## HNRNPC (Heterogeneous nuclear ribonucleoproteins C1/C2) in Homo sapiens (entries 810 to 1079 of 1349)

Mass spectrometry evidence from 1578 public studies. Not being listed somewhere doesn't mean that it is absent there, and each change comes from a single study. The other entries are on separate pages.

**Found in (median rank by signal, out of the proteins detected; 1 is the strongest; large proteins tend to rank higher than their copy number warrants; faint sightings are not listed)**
  trigeminal ganglion [#560 of 2300 (1 study)]
  arterial media [#310 of 670 (1 study)]
  sural nerve [#370 of 920 (1 study)]
  carotid artery [#560 of 2200 (1 study)]
  HCA2 fibroblasts [#540 of 2000 (1 study)]
  SNU-423 cells [#990 of 6600 (1 study)]
  RT-112 cells [#630 of 2600 (2 studies, 160 to 1100)]
  cartilage [#310 of 620 (1 study)]
  Hep3B2.1-7 cells [#1000 of 6600 (1 study)]
  follicular fluid [#390 of 980 (1 study)]
  HFE145 cells [#620 of 2400 (1 study)]
  adipocytes [#780 of 3700 (2 studies, 560 to 1000)]
  lymph node perfusate [#500 of 1500 (1 study)]
  cerebellar cortex [#440 of 1100 (2 studies, 150 to 730)]
  intervertebral disc (Homo sapiens with Mycobacterium tuberculosis) [#490 of 1400 (1 study)]
  drain fluid [#500 of 1500 (1 study)]
  decidua [#570 of 1900 (1 study)]
  sperm [#840 of 4000 (3 studies, 770 to 2300)]
  skeletal muscle myotubes [#760 of 3300 (1 study)]
  tear fluid [#700 of 2700 (6 studies, 450 to 2000)]
  cervix [#290 of 460 (1 study)]
  iris [#720 of 2800 (1 study)]
  myocardium [#730 of 2800 (1 study)]
  cortical plate [#710 of 2600 (1 study)]
  outer annulus fibrosus [#560 of 1500 (1 study)]
  type 1 skeletal muscle fibers [#630 of 1900 (1 study)]
  NUGC-4 cells [#710 of 2300 (1 study)]
  saliva [#520 of 1200 (1 study)]
  bile [#690 of 2000 (2 studies, 660 to 710)]
  infrarenal aorta [#740 of 2300 (1 study)]
  blood serum [#480 of 980 (2 studies, 420 to 550)]
  skeletal muscle [#780 of 2400 (13 studies, middle half 650 to 890)]
  abdominal aorta [#390 of 600 (1 study)]
  left ventricle myocardium [#850 of 2800 (1 study)]
  intervertebral disc [#600 of 1400 (1 study)]
  skin dermal-epidermal junction [#500 of 920 (1 study)]
  dorsolateral prefrontal cortex [#890 of 2800 (1 study)]
  ventricular zone [#860 of 2600 (1 study)]
  soleus muscle [#1200 of 4700 (2 studies, 890 to 1400)]
  UPMM2 cells [#960 of 3000 (1 study)]
  skeletal muscle fibers [#820 of 2200 (7 studies, 640 to 2100)]
  type 2 skeletal muscle fibers [#780 of 1900 (1 study)]
  H292 cells [#730 of 1700 (1 study)]
  nasal secretions [#670 of 1400 (1 study)]
  prefrontal cortex [#730 of 1600 (3 studies, 350 to 950)]
  heart left ventricle [#1000 of 3100 (5 studies, 580 to 1700)]
  inner annulus fibrosus [#610 of 970 (1 study)]
  B-ALL cells [#850 of 1800 (1 study)]
  PANC-1 and stellate cell co-culture [#980 of 2200 (1 study)]
  mural thrombus [#890 of 1700 (1 study)]
  gingival epithelial cells [#730 of 1100 (1 study)]
  infected red blood cells (Plasmodium falciparum with Homo sapiens) [#940 of 1900 (1 study)]
  LX-2 cells [#1900 of 7300 (2 studies, 430 to 3300)]
  amniotic fluid cells [#970 of 1800 (3 studies, 33 to 1100)]
  hippocampal graft (Homo sapiens with Mus musculus) [#2100 of 7600 (1 study)]
  bone marrow stromal stem cells [#1500 of 3700 (1 study)]
  HFF cells infected with parasites (Toxoplasma gondii with Homo sapiens) [#1700 of 4000 (1 study)]
  blood [#1500 of 3400 (1 study)]
  olfactory neuroepithelial cells [#1400 of 2900 (1 study)]
  OMM2.3 cells [#1800 of 3300 (1 study)]
  ACH-3P cells [#1700 of 2600 (1 study)]

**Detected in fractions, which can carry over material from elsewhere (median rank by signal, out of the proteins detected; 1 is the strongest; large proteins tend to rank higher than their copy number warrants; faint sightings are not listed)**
  KU812 cells, RNA-binding proteome [#1 of 1400 (1 study)]
  HEK293 cells, chromatin [#4 of 4500 (1 study)]
  J82 cells, extracellular matrix [#2 of 430 (1 study)]
  K562 cells, lysosomal insoluble fraction [#8 of 3600 (1 study)]
  KBM-7 cells, chromatin [#8 of 3200 (1 study)]
  U2OS cells, chromatin [#8 of 3600 (2 studies, 7 to 10)]
  HEK293F cells, nucleus [#13 of 5100 (1 study)]
  foreskin fibroblasts, nucleus [#14 of 4500 (1 study)]
  U2OS cells, nucleus [#11 of 2300 (2 studies, 10 to 12)]
  rhabdomyosarcoma cells, membranes [#17 of 4500 (1 study)]
  adipocytes, mitochondria [#13 of 2000 (1 study)]
  engineered vascular tissue, ECM-enriched extract (guanidine) [#27 of 7800 (1 study)]
  kidney organoids, extracellular matrix [#19 of 3500 (1 study)]
  HEK293 cells, nucleoplasm [#20 of 3700 (2 studies, 6 to 33)]
  MDA-MB-231 cells, nucleus [#22 of 4600 (1 study)]
  A549 cells, nucleus [#13 of 1500 (1 study)]
  BLaER1 cells, chromatin [#24 of 4800 (1 study)]
  dermal fibroblasts, extracellular matrix [#13 of 1400 (1 study)]
  SU-DHL-5 cells, chromatin [#21 of 3400 (1 study)]
  Huh7 cells, nucleus [#26 of 4200 (1 study)]
  U2OS cells, microtubule-enriched residue [#24 of 2800 (1 study)]
  U-87 MG cells, histones [#8 of 320 (1 study)]
  HEK293T cells, microsomes [#37 of 6400 (1 study)]
  H9 embryonic stem cells, acid extractome [#5 of 110 (1 study)]
  K562 cells, NP-40-soluble fraction [#46 of 5400 (1 study)]
  RPE1 cells, chromatin [#45 of 4600 (1 study)]
  naive pluripotent stem cells, chromatin [#53 of 5600 (1 study)]
  RPE1 cells, DNA-protein cross-links [#34 of 2200 (1 study)]
  HD-MB03 cells, nucleus [#36 of 2200 (1 study)]
  HCT116 cells, nucleus [#44 of 3100 (4 studies, 5 to 650)]
  glioblastoma cells, mitochondria-associated membranes [#71 of 7500 (1 study)]
  breast cancer bone metastatic cells, Dact1 condensates [#27 of 1100 (1 study)]
  fetal cortex cerebroids, cellular CHAPS-soluble fraction [#43 of 2700 (1 study)]
  16HBE14o- cells, microvesicles [#51 of 3800 (1 study)]
  fibroblasts, nucleus [#69 of 6600 (1 study)]
  SH-SY5Y cells, extracellular neuromelanin-like granules [#40 of 1900 (1 study)]
  fetal cortex cerebroids, soluble ECM fraction [#50 of 2800 (1 study)]
  fibroblasts, nucleus (Homo sapiens with Murine respirovirus) [#79 of 6600 (1 study)]
  activated naive B cells, nucleus [#9 of 86 (1 study)]
  NCCIT cells, membranes [#59 of 3400 (1 study)]
  REH cells, nucleus [#38 of 1400 (1 study)]
  THP-1 cells, culture medium [#46 of 2000 (1 study)]
  MEG-01 cells, secretome [#51 of 2300 (1 study)]
  OMM2.5 cells, extracellular vesicles [#47 of 1600 (1 study)]
  pancreatic cancer cell lines, nucleus [#64 of 2800 (1 study)]
  K562 cells, lysosomes [#77 of 3700 (1 study)]
  HEK293 cells, polysome fractions 11-20 [#61 of 2300 (1 study)]
  pancreatic cancer stem cells, culture medium [#49 of 1400 (1 study)]
  JEG-3 cells, extracellular vesicles [#53 of 1600 (1 study)]
  Jurkat cells, nucleus [#58 of 1900 (1 study)]
  iPSC-derived cardiac fibroblast matrix, decellularized extracellular matrix [#100 of 5700 (1 study)]
  BEAS-2B cells, nucleus [#82 of 3600 (1 study)]
  pancreatic cancer cells, culture medium [#51 of 1300 (1 study)]
  KG-1a cells, SMA-resistant membranes [#73 of 2700 (1 study)]
  activated naive B cells, organelles [#31 of 470 (1 study)]
  lung cancer cell lines, culture medium [#93 of 4100 (1 study)]
  colorectal cancer cell lines, culture medium [#93 of 4100 (1 study)]
  HEK293 cells, polysome fractions 9-10 [#79 of 2900 (1 study)]
  T24 cells, extracellular matrix [#44 of 880 (1 study)]
  KE-37 cells, centrosomes [#82 of 3000 (1 study)]
  HCT116 cells, nucleoli [#48 of 970 (1 study)]
  HAP1 cells, nucleus [#77 of 2400 (1 study)]
  T-47D cells, extracellular vesicles [#43 of 690 (1 study)]
  breast cancer cell lines, culture medium [#65 of 1500 (1 study)]
  HL-60 cells, nucleus [#68 of 1600 (2 studies, 26 to 110)]
  NGP cells, plasma membrane [#130 of 5500 (1 study)]
  apoptotic bodies, extracellular vesicles [#84 of 2200 (1 study)]
  HL-60 cells, SMA-resistant membranes [#67 of 1400 (1 study)]
  kidney organoids, cellular fraction [#120 of 4100 (1 study)]
  H69AR cells, membranes [#53 of 830 (1 study)]
  16HBE14o- cells, microvesicles (Homo sapiens with Mycobacteroides abscessus) [#130 of 4500 (1 study)]
  PNT2 cells, membranes [#100 of 3000 (1 study)]
  granulosa cells, culture medium [#18 of 85 (1 study)]
  myoblasts, membranes [#110 of 3000 (1 study)]
  THP-1 macrophages, culture medium [#43 of 430 (1 study)]
  HEK293T cells, extracellular vesicles [#100 of 2300 (4 studies, 56 to 390)]
  HEK293F cells, sucrose cushion pellet [#97 of 2000 (1 study)]
  KM12L4a cells, culture medium [#110 of 2700 (1 study)]
  brain microvascular endothelial cells, culture medium [#92 of 1700 (1 study)]
  16HBE14o- cells, extracellular vesicles [#65 of 830 (1 study)]
  HCT116 cells, culture medium [#110 of 2500 (1 study)]
  MDS-L cells, nucleus [#120 of 2400 (1 study)]
  breast, extracellular matrix [#56 of 540 (1 study)]
  retina, lysis buffer extract [#160 of 4400 (1 study)]
  U-87 MG cells, extracellular vesicles [#36 of 210 (1 study)]
  AC16 cells, extracellular vesicles [#110 of 2000 (1 study)]
  Jurkat cells, SMA-resistant membranes [#97 of 1500 (1 study)]
  MIA PaCa-2 cells, culture medium [#130 of 2500 (3 studies, 100 to 200)]
  keratinocytes, integrin adhesion complexes [#97 of 1500 (1 study)]
  MM.1S cells, cell surface [#140 of 2900 (1 study)]
  HCC4006 cells, culture medium [#77 of 850 (1 study)]
  HEK293 cells, exported nanoparticle-condensate complexes [#140 of 2500 (1 study)]
  HEK293T cells, FUS droplets [#140 of 2400 (1 study)]
  NALM-6 cells, SMA-resistant membranes [#70 of 580 (1 study)]
  K562 cells, SMA-resistant membranes [#79 of 710 (1 study)]
  SK-BR-3 cells, membranes [#150 of 2500 (1 study)]
  LS1034 cells, culture medium [#230 of 5700 (1 study)]
  engineered vascular tissue, soluble extract [#280 of 8100 (1 study)]
  3D bone model, culture medium [#150 of 2300 (1 study)]
  MRC-5 cells, membranes [#170 of 2800 (1 study)]
  pancreatic cancer cell lines, culture medium [#170 of 2900 (2 studies, 82 to 260)]
  podocytes, integrin adhesion complexes [#54 of 280 (1 study)]
  AMO-1 cells, cell surface [#170 of 2600 (3 studies, 86 to 290)]
  HEK293F cells, microsomes [#200 of 3500 (1 study)]
  HCC4018 cells, culture medium [#130 of 1500 (1 study)]
  LAPC-4 cells, extracellular vesicles [#250 of 5600 (1 study)]
  angular gyrus, sarkosyl-insoluble fraction [#290 of 7500 (1 study)]
  JEG-3 cells, extracellular vesicles (Homo sapiens with Zika virus) [#140 of 1600 (1 study)]
  neuroblastoma tumoroids, culture medium [#120 of 1200 (1 study)]
  NLF cells, plasma membrane [#230 of 4300 (1 study)]
  fibroblasts, ribosomes [#70 of 400 (1 study)]
  pancreatic ductal adenocarcinoma cells, secretome [#200 of 3100 (1 study)]
  SW480 cells, culture medium [#250 of 5100 (1 study)]
  U937 cells, culture medium [#160 of 2100 (1 study)]
  HEK293T cells, culture medium [#140 of 1600 (1 study)]
  HEK293T cells, polyG inclusions [#82 of 520 (1 study)]
  iPSC-derived astrocytes, culture medium [#200 of 3100 (1 study)]
  HepG2 cells, culture medium [#120 of 1100 (1 study)]
  cerebral cortex, microvessels [#290 of 6100 (1 study)]
  RS4;11 cells, cell surface [#190 of 2600 (1 study)]
  Jurkat cells, extracellular vesicles [#210 of 3100 (2 studies, 150 to 270)]
  lung, soluble fraction [#180 of 2300 (1 study)]
  cancer-associated fibroblasts, culture medium [#240 of 4100 (1 study)]
  retina, extracellular vesicles [#140 of 1300 (1 study)]
  retina, RIPA buffer extract [#260 of 4600 (1 study)]
  Expi293F cells, ribosomes [#78 of 410 (1 study)]
  IMR-90 cells, soluble fraction [#330 of 7100 (1 study)]
  Expi293F cells, extracellular vesicles [#210 of 2900 (1 study)]
  HCC4011 cells, culture medium [#120 of 850 (1 study)]
  brain microvessels, microvessels [#160 of 1600 (1 study)]
  Huh7 cells, polysomes (Homo sapiens with Zika virus) [#130 of 960 (1 study)]
  dental calculus, insoluble fraction (microbial community with Homo sapiens) [#70 of 290 (1 study)]
  UM-UC-3 cells, extracellular matrix [#100 of 650 (1 study)]
  BV-173 cells, cell surface [#210 of 2500 (1 study)]
  HCT116 cells, membranes [#230 of 3100 (2 studies, 81 to 380)]
  HEK293 cells, extracellular vesicles [#120 of 770 (1 study)]
  IMR-90 cells, lysosomes [#150 of 1300 (1 study)]
  Huh7 cells, polysomes (Homo sapiens with Poliovirus) [#130 of 990 (1 study)]
  H2228 cells, culture medium [#150 of 1300 (1 study)]
  vascular smooth muscle cells, extracellular vesicles [#260 of 3900 (1 study)]
  stomach, ultrafiltrate below 10 kDa [#180 of 1700 (1 study)]
  cerebral organoids, extracellular vesicles [#160 of 1300 (1 study)]
  subventricular zone, extracellular matrix [#120 of 700 (1 study)]
  brain microvascular endothelial cells, extracellular vesicles (Homo sapiens with Escherichia coli) [#160 of 1200 (1 study)]
  HEK293 cells, nucleus [#160 of 1200 (1 study)]
  ARH-77 cells, cell surface [#230 of 2500 (1 study)]
  trophectoderm stem cells, nanovesicles [#210 of 2100 (1 study)]
  spinal microtissues, culture medium [#140 of 830 (1 study)]
  kidney tubulointerstitium, extracellular matrix-enriched fraction [#180 of 1500 (1 study)]
  SH-SY5Y cells, plasma membrane [#320 of 4600 (1 study)]
  Huh7 cells, polysomes (Homo sapiens with Dengue virus) [#140 of 880 (1 study)]
  U2OS cells, SDS-insoluble fraction [#150 of 1000 (1 study)]
  MDA-MB-231 cells, extracellular vesicles [#210 of 2000 (2 studies, 120 to 300)]
  tumoroids, culture medium [#130 of 760 (1 study)]
  Huh7 cells, polysomes [#150 of 990 (1 study)]
  SiHa cells, cytoplasm [#220 of 2200 (1 study)]
  L363 cells, cell surface [#260 of 3000 (1 study)]
  bronchial epithelial cells, mucus [#310 of 4000 (1 study)]
  H3255 cells, culture medium [#140 of 840 (1 study)]
  RL95-2 cells, extracellular vesicles [#190 of 1400 (1 study)]
  iPSC-derived cardiomyocytes, culture medium [#200 of 1500 (1 study)]
  activated naive B cells, cytoplasm [#120 of 560 (1 study)]
  HCT116 cells, cytoplasm [#290 of 3200 (1 study)]
  BxPC-3 cells, culture medium [#260 of 2600 (1 study)]
  PANC-1 cells, culture medium [#230 of 2000 (2 studies, 160 to 300)]
  NCI-H2081 cells, culture medium [#200 of 1400 (1 study)]
  hippocampus, RIPA buffer extract [#340 of 4200 (1 study)]
  IGR37 cells, insoluble secretome fraction [#110 of 420 (1 study)]
  IMR-90 cells, insoluble fraction [#450 of 7300 (1 study)]
  HEK293 cells, culture medium [#270 of 2500 (1 study)]
  C91/PL cells, virions (Homo sapiens with Human T-lymphotropic virus 1) [#240 of 2100 (1 study)]
  BEL-1 cells, cell surface [#260 of 2300 (1 study)]
  HEK293T cells, mitochondria [#280 of 2700 (1 study)]
  iPSC-derived astrocytes, extracellular vesicles (Homo sapiens with JC polyomavirus) [#330 of 3600 (1 study)]
  H1975 cells, culture medium [#190 of 1200 (1 study)]
  LN-18 cells, culture medium [#120 of 510 (1 study)]
  SUP-B15 cells, cell surface [#270 of 2300 (1 study)]
  nasal epithelial cells, mucus [#350 of 4000 (1 study)]
  BJ fibroblasts, protein aggregates [#220 of 1500 (1 study)]
  MCF-7 cells, extracellular vesicles [#260 of 2100 (3 studies, 26 to 450)]
  H1703 cells, culture medium [#190 of 1100 (1 study)]
  H522 cells, culture medium [#200 of 1300 (1 study)]
  trophectoderm stem cells, cell surface [#190 of 1000 (1 study)]
  liver, low-speed pellet [#350 of 3600 (1 study)]
  induced pluripotent stem cells, culture medium [#240 of 1600 (1 study)]
  wound fluid, peptide fraction (<30 kDa filtrate) [#170 of 840 (1 study)]
  pancreatic stellate cells, culture medium [#280 of 2100 (1 study)]
  pancreatic cancer cell lines, cell surface [#360 of 3600 (1 study)]
  EBV B lymphoblastoid cells, cell surface [#320 of 2700 (1 study)]
  neutrophils, cytosol [#240 of 1500 (1 study)]
  MOLM-13 cells, mitochondria [#290 of 2100 (1 study)]
  brain microvascular endothelial cells, extracellular vesicles [#250 of 1500 (3 studies, 200 to 280)]
  HBEC34-KT cells, culture medium [#240 of 1400 (1 study)]
  NB-19 cells, culture medium [#180 of 750 (1 study)]
  IMR-5 cells, plasma membrane [#440 of 4500 (1 study)]
  fibroblasts, mitochondria [#320 of 2300 (1 study)]
  frontal cortex, sarkosyl-insoluble fraction [#180 of 720 (1 study)]
  HEK293F cells, cytosol [#360 of 2900 (1 study)]
  placenta, extracellular matrix [#220 of 1100 (1 study)]
  REH cells, cell surface [#340 of 2300 (1 study)]
  dental pulp stem cells, culture medium [#340 of 2300 (1 study)]
  SEM cells, cell surface [#350 of 2400 (1 study)]
  PC-3 cells, membranes [#480 of 4600 (1 study)]
  Kelly cells, culture medium [#190 of 690 (1 study)]
  MDA-MB-231 cells, membranes [#470 of 4300 (1 study)]
  C-33 A cells, cytoplasm [#350 of 2300 (1 study)]
  T47D cells, mitochondria [#330 of 2100 (1 study)]
  Huh7 cells, cytoplasm [#560 of 5700 (1 study)]
  MDA-MB-231 cells, culture medium [#380 of 2700 (3 studies, 330 to 390)]